# Homo sapiens FKBP2 Peptidyl-prolyl cis-trans isomerase FKBP2 [P26885] (entries 1 to 248 of 994)

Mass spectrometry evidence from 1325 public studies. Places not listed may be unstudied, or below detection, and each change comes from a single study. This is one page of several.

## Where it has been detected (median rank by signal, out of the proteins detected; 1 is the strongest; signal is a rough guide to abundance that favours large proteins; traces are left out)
* 2-cell embryo [#80 of 6100 (1 study)]
* germinal vesicle oocytes [#86 of 6000 (1 study)]
* LP-1 cells [#110 of 8100 (1 study)]
* TT cells [#200 of 8100 (1 study)]
* OPM-2 cells [#210 of 8100 (1 study)]
* intermediate monocytes [#160 of 4100 (1 study)]
* chorionic villus [#71 of 680 (1 study)]
* blastocyst [#230 of 5800 (1 study)]
* exocrine pancreas [#240 of 5800 (2 studies, 190 to 300)]
* OMM2.5 cells [#200 of 3400 (1 study)]
* OVSAHO cells [#250 of 5000 (1 study)]
* KURAMOCHI cells [#280 of 5100 (1 study)]
* CaOV3 cells [#290 of 5000 (1 study)]
* LPS141 cells [#340 of 6600 (1 study)]
* NCI-H660 cells [#420 of 9500 (1 study)]
* vertebra bone marrow [#320 of 5400 (1 study)]
* KM12C cells [#360 of 6800 (1 study)]
* liver metastasis [#380 of 7000 (1 study)]
* meningioma [#210 of 2100 (1 study)]
* temporal artery [#300 of 4200 (1 study)]
* iPSC-derived midbrain dopaminergic neurons [#390 of 6800 (2 studies, 330 to 440)]
* teratoma [#270 of 3400 (1 study)]
* placenta [#190 of 1600 (3 studies, 120 to 360)]
* pelvis bone marrow [#350 of 5500 (1 study)]
* H1792 cells [#260 of 2900 (1 study)]
* prostate cancer organoids [#410 of 7100 (1 study)]
* granulosa cells [#310 of 4000 (4 studies, 75 to 840)]
* occipital artery [#330 of 4200 (1 study)]
* liver endothelial cells [#470 of 8400 (1 study)]
* kidney endothelial cells [#480 of 8500 (1 study)]
* primary hepatocytes [#370 of 4900 (3 studies, 370 to 930)]
* SCC-25 cells [#310 of 3300 (1 study)]
* SK-MEL-2 cells [#440 of 6600 (1 study)]
* KM12SM cells [#440 of 6700 (1 study)]
* thyroid gland [#350 of 4100 (2 studies, 250 to 460)]
* iPSC-derived astrocytes [#460 of 6800 (4 studies, 420 to 570)]
* SK-BR-3 cells [#370 of 4500 (2 studies, 200 to 540)]
* anterior lens capsule [#410 of 5500 (1 study)]
* blood outgrowth endothelial cells [#510 of 8300 (1 study)]
* cultured adipocytes [#440 of 6000 (1 study)]
* pancreatic cancer cell lines [#340 of 3500 (1 study)]
* lung endothelial cells [#530 of 8500 (1 study)]
* pancreatic islets [#400 of 4700 (3 studies, 140 to 610)]
* H441 cells [#510 of 7600 (3 studies, 240 to 2000)]
* aortic valve [#360 of 3800 (1 study)]
* MM.1S cells [#440 of 5600 (8 studies, middle half 380 to 1300)]
* brain endothelial cells [#550 of 8500 (1 study)]
* cholangiocytes [#520 of 7500 (1 study)]
* iPSC-derived endothelial cells [#490 of 6700 (1 study)]
* LGG275 astrocytoma cells [#440 of 5300 (1 study)]
* pheochromocytoma cells [#370 of 3600 (1 study)]
* bone marrow mesenchymal stromal cells [#440 of 4800 (2 studies, 270 to 610)]
* cardiac endothelial cells [#580 of 8400 (1 study)]
* SK-MEL-147 cells [#580 of 8000 (1 study)]
* HCC1937 cells [#420 of 4100 (1 study)]
* neural stem cells [#600 of 8400 (2 studies, 280 to 920)]
* endothelial colony forming cells [#610 of 8300 (1 study)]
* choroid plexus organoids [#540 of 6300 (1 study)]
* NCI-H1975 cells [#600 of 7900 (1 study)]
* ovary [#410 of 3600 (2 studies, 280 to 540)]
* colon goblet cells [#560 of 6800 (1 study)]
* rectal cancer [#440 of 4000 (1 study)]
* VL-17A cells [#540 of 6100 (1 study)]
* pelvis [#520 of 5400 (1 study)]
* retinal pigment epithelium [#600 of 7100 (1 study)]
* IGROV1 cells [#520 of 5200 (1 study)]
* differentiated neurons [#410 of 3200 (1 study)]
* lung adenocarcinoma cells [#550 of 5600 (3 studies, 350 to 1600)]
* iPSC-derived macrophages [#490 of 4500 (4 studies, 450 to 900)]
* RPMI-8226 cells [#510 of 4900 (3 studies, 280 to 710)]
* head and neck squamous cell carcinoma tumor [#700 of 9200 (1 study)]
* A375R cells [#560 of 5600 (1 study)]
* SU.86.86 cells [#670 of 7900 (1 study)]
* hepatocyte spheroids [#420 of 3200 (3 studies, 380 to 440)]
* tumor-associated macrophages [#510 of 4700 (2 studies, 150 to 880)]
* Huh7 cells [#640 of 7000 (12 studies, middle half 540 to 1300)]
* BLM cells [#680 of 7700 (1 study)]
* NCI-H2030 cells [#590 of 5600 (2 studies, 430 to 760)]
* vertebra [#610 of 5700 (1 study)]
* skull bone marrow [#530 of 4300 (1 study)]
* articular chondrocytes [#510 of 4000 (2 studies, 410 to 610)]
* bone marrow plasma cells [#570 of 4900 (2 studies, 170 to 970)]
* NUGC-4 cells [#390 of 2300 (1 study)]
* adrenal gland [#650 of 6300 (3 studies, 370 to 1100)]
* KGN cells [#530 of 4100 (3 studies, 440 to 1600)]
* pancreas [#500 of 3600 (6 studies, 390 to 770)]
* intestinal organoid monolayers (Homo sapiens with microbial community) [#670 of 6300 (1 study)]
* gingival crevicular fluid (Homo sapiens with microbial community) [#420 of 2500 (1 study)]
* Calu-3 cells [#730 of 7400 (2 studies, 360 to 1100)]
* iPSC-derived microglia [#590 of 4800 (4 studies, 370 to 2800)]
* HEK293A cells [#570 of 4400 (1 study)]
* monocyte-derived mature dendritic cells (Homo sapiens with Human alphaherpesvirus 1) [#540 of 3900 (1 study)]
* JHOC-5 cells [#720 of 6900 (2 studies, 460 to 970)]
* hepatocytes [#520 of 3500 (7 studies, 330 to 1000)]
* BEAS-2B cells [#630 of 5100 (2 studies, 280 to 980)]
* iPSC-derived dopaminergic neurons [#820 of 8800 (1 study)]
* substantia nigra [#610 of 4800 (3 studies, 420 to 790)]
* dentate gyrus [#620 of 4900 (1 study)]
* olfactory mucosa [#510 of 3300 (1 study)]
* CD8+ CAR-T cells [#710 of 6400 (1 study)]
* ES-2 cells [#620 of 4800 (1 study)]
* mature monocyte-derived dendritic cells [#550 of 3800 (1 study)]
* monocyte-derived mature dendritic cells [#560 of 3900 (1 study)]
* circulating osteoprogenitor cells [#480 of 2900 (1 study)]
* mature monocyte-derived dendritic cells (Homo sapiens with human herpesvirus 1) [#560 of 3800 (1 study)]
* NIH:OVCAR-3 cells [#640 of 4900 (1 study)]
* CuFi-5 cells [#550 of 3700 (1 study)]
* leukemic stem/progenitor cells [#810 of 7800 (1 study)]
* DU145 cells [#720 of 6200 (2 studies, 550 to 900)]
* neuroepithelial stem cells [#520 of 3200 (1 study)]
* colorectal adenoma [#670 of 5200 (2 studies, 610 to 730)]
* monocyte-derived mature dendritic cells (Homo sapiens with Human alphaherpesvirus 2) [#580 of 3900 (1 study)]
* thoracic aorta [#770 of 6800 (1 study)]
* OMM2.3 cells [#550 of 3300 (1 study)]
* HSC-6 cells [#550 of 3200 (1 study)]
* dermal fibroblasts [#710 of 5300 (10 studies, middle half 470 to 1100)]
* skin tumor [#790 of 6500 (1 study)]
* heart [#580 of 3500 (4 studies, 280 to 860)]
* synovial fibroblasts [#630 of 4100 (2 studies, 540 to 720)]
* motor cortex [#550 of 3000 (1 study)]
* hTERT-BJ-5ta fibroblasts [#480 of 2300 (1 study)]
* Flp-In T-REx 293 cells [#920 of 8300 (1 study)]
* HCT-15 cells [#770 of 5900 (2 studies, 540 to 1000)]
* HGEK-16 gingival keratinocytes (Homo sapiens with Aggregatibacter actinomycetemcomitans) [#580 of 3300 (1 study)]
* perirhinal cortex [#710 of 4900 (1 study)]
* paraganglioma [#600 of 3500 (1 study)]
* Merkel cell carcinoma xenograft tumor (Homo sapiens with Mus musculus) [#1100 of 11000 (1 study)]
* AC16 cells [#830 of 6500 (2 studies, 370 to 1300)]
* stem cell-derived islets [#710 of 4700 (1 study)]
* SW480 cells [#860 of 6900 (7 studies, 340 to 3300)]
* DKFZ-BT66 cells [#790 of 5700 (1 study)]
* U-87 MG cells [#900 of 7400 (3 studies, 740 to 2400)]
* aortic smooth muscle cells [#760 of 5300 (1 study)]
* low-grade serous ovarian carcinoma cell lines [#780 of 5500 (1 study)]
* mature monocyte-derived dendritic cells (Homo sapiens with human herpesvirus 2) [#660 of 3800 (1 study)]
* HSMM-C3 cells [#690 of 4100 (1 study)]
* OVCAR-3 cells [#930 of 7300 (3 studies, 460 to 1900)]
* mobilized peripheral blood CD34+ cells [#990 of 8300 (1 study)]
* HUVEC [#880 of 6500 (5 studies, 580 to 2100)]
* iPSC-derived midbrain progenitor cells [#890 of 6700 (1 study)]
* mammary epithelial and breast cancer cell lines [#720 of 4300 (1 study)]
* LNCaP cells [#850 of 6000 (7 studies, 520 to 1600)]
* Flp-In 293 cells [#970 of 7700 (1 study)]
* kidney organoids [#690 of 3800 (2 studies, 610 to 760)]
* skull [#720 of 4200 (2 studies, 700 to 750)]
* H1944 cells [#570 of 2700 (1 study)]
* kidney tubules [#790 of 5000 (1 study)]
* induced hepatocytes [#860 of 5900 (1 study)]
* chorionic villi [#440 of 1500 (1 study)]
* HFF-1 cells (Homo sapiens with Human betaherpesvirus 5) [#800 of 5100 (1 study)]
* iPSC-derived cardiomyocyte differentiation culture [#740 of 4400 (1 study)]
* liver [#770 of 4700 (21 studies, middle half 650 to 1200)]
* A431 cells [#890 of 6200 (4 studies, 510 to 1900)]
* HGEK-16 gingival keratinocytes (Homo sapiens with Aggregatibacter aphrophilus) [#650 of 3300 (1 study)]
* lymphoma cell lines [#1100 of 9100 (1 study)]
* bone marrow mesenchymal progenitor cells [#680 of 3500 (1 study)]
* adipose-derived stem cells [#640 of 3100 (1 study)]
* VCaP cells [#910 of 6300 (2 studies, 250 to 1600)]
* sputum [#590 of 2600 (1 study)]
* BE(2)-C cells [#1000 of 7400 (1 study)]
* T47D cells [#720 of 3800 (7 studies, 510 to 2200)]
* amnion [#540 of 2100 (1 study)]
* occipital cortex [#720 of 3800 (1 study)]
* jejunal mucosa [#940 of 6400 (1 study)]
* HGEK-16 gingival keratinocytes [#650 of 3100 (1 study)]
* glioblastoma cells [#710 of 3600 (7 studies, 250 to 2900)]
* EA.hy926 cells [#1000 of 7900 (2 studies, 850 to 1200)]
* HGEK-16 gingival keratinocytes (Homo sapiens with Aggregatibacter aphrophilus with Aggregatibacter actinomycetemcomitans) [#680 of 3300 (1 study)]
* COR-L24 cells [#1100 of 8500 (1 study)]
* cartilage chondrocytes [#660 of 3100 (1 study)]
* bile duct [#810 of 4600 (1 study)]
* A2780 cells [#930 of 6100 (4 studies, 600 to 1500)]
* duodenum [#460 of 1500 (1 study)]
* SNU-387 cells [#950 of 6300 (2 studies, 630 to 1300)]
* MDA-MB-415 cells [#760 of 4000 (1 study)]
* parietal cortex [#730 of 3700 (1 study)]
* KG-1a cells [#930 of 6000 (1 study)]
* HK-2 cells [#820 of 4600 (2 studies, 660 to 980)]
* Huh7 cells (Homo sapiens with Dengue virus) [#520 of 1800 (1 study)]
* adipose tissue mast cells [#660 of 3000 (1 study)]
* cultured cancer cells [#1100 of 8300 (1 study)]
* CD4+ T cells [#1100 of 7700 (2 studies, 990 to 1200)]
* pancreatic duct-like organoids [#880 of 5200 (2 studies, 620 to 1100)]
* BT12 cells [#590 of 2400 (1 study)]
* neural progenitor cells [#990 of 6500 (4 studies, 760 to 2100)]
* OVCAR-8 cells [#980 of 6300 (2 studies, 620 to 1300)]
* frontal cortex [#770 of 3900 (4 studies, 610 to 1400)]
* HT-29 cells [#1000 of 7100 (6 studies, 760 to 2300)]
* prostate cancer cells [#1100 of 8400 (2 studies, 450 to 1800)]
* SK-OV-3 cells [#780 of 3900 (5 studies, 460 to 980)]
* differentiated neural progenitor cells [#960 of 5900 (1 study)]
* nasal mucosa [#610 of 2400 (2 studies, 520 to 710)]
* MFM223 and MDA-MB-231 cells [#1100 of 6900 (1 study)]
* neurons [#960 of 5800 (1 study)]
* A375 cells [#960 of 5600 (16 studies, middle half 650 to 1800)]
* PANC-1 and stellate cell co-culture [#600 of 2200 (1 study)]
* CA1 region of hippocampus [#930 of 5300 (1 study)]
* double-positive cells [#980 of 5800 (1 study)]
* glomeruli [#800 of 3800 (2 studies, 630 to 970)]
* pluripotent stem cells [#970 of 5600 (1 study)]
* hESC-derived organoids [#1100 of 7200 (1 study)]
* skin mast cells [#700 of 2900 (1 study)]
* AGS cells [#940 of 5300 (3 studies, 880 to 1200)]
* hTERT RPE-1 cells [#1100 of 7100 (3 studies, 890 to 2500)]
* transplanted colon organoids [#900 of 4700 (1 study)]
* aortic endothelial cells [#1000 of 6100 (2 studies, 540 to 1500)]
* brainstem [#830 of 4000 (1 study)]
* cardiac microtissue [#760 of 3300 (1 study)]
* oral squamous cell carcinoma [#890 of 4600 (1 study)]
* RT-112 cells [#670 of 2600 (2 studies, 130 to 1200)]
* jejunal enterocytes [#1000 of 6200 (1 study)]
* Hs 578T cells [#1000 of 5600 (2 studies, 940 to 1100)]
* Huh7 cells (Homo sapiens with Poliovirus) [#560 of 1800 (1 study)]
* cerebral cortex [#990 of 5500 (5 studies, 460 to 2700)]
* BT-549 cells [#1000 of 5900 (4 studies, 520 to 4400)]
* KYSE-270 cells [#1200 of 8300 (1 study)]
* skin organoid epidermis [#1100 of 7100 (1 study)]
* sperm [#860 of 4000 (7 studies, 380 to 3600)]
* pancreatic cancer cells [#1100 of 6300 (3 studies, 820 to 1100)]
* SaOS-2 cells [#990 of 5400 (2 studies, 480 to 1500)]
* cerebral organoids [#1100 of 6100 (7 studies, 210 to 2300)]
* AML blasts [#1000 of 5800 (2 studies, 270 to 1800)]
* lung tumor [#1000 of 5700 (4 studies, 320 to 1400)]
* adipocytes [#830 of 3700 (2 studies, 650 to 1000)]
* Panc-1 cells [#1000 of 5600 (8 studies, middle half 500 to 1200)]
* intestinal epithelial cell monolayers [#1000 of 5500 (1 study)]
* SQ20B cells [#780 of 3200 (1 study)]
* monocyte-derived macrophages [#900 of 4300 (9 studies, middle half 520 to 1000)]
* NCI-H23 cells [#1000 of 5400 (2 studies, 940 to 1100)]
* coronary artery smooth muscle cells [#830 of 3600 (2 studies, 720 to 940)]
* thyroid [#610 of 1900 (3 studies, 280 to 1100)]
* Mast97 cells [#1300 of 8700 (1 study)]
* mitral valve [#750 of 3000 (1 study)]
* entorhinal cortex [#960 of 4800 (1 study)]
* olfactory neuroepithelial cells [#750 of 2900 (1 study)]
* HMC3 cells [#1200 of 8100 (2 studies, 1100 to 1400)]
* SCaBER cells [#1000 of 5400 (1 study)]
* frontal lobe [#760 of 3000 (1 study)]
* right atrial appendage [#880 of 3900 (1 study)]
* BeWo b30 cells [#890 of 4000 (1 study)]
* K562 cells [#1100 of 5900 (22 studies, middle half 780 to 2200)]
* metastatic tumor [#640 of 2100 (1 study)]
* thrombus [#680 of 2300 (1 study)]
* platelets [#820 of 3300 (6 studies, 670 to 1500)]
* QH cells [#850 of 3500 (1 study)]
* cardiac organoids [#1000 of 5200 (2 studies, 920 to 1200)]
* MAST109 cells [#1300 of 8700 (1 study)]
* Calu-3 cells (Homo sapiens with Severe acute respiratory syndrome coronavirus 2) [#1200 of 7400 (4 studies, 360 to 3800)]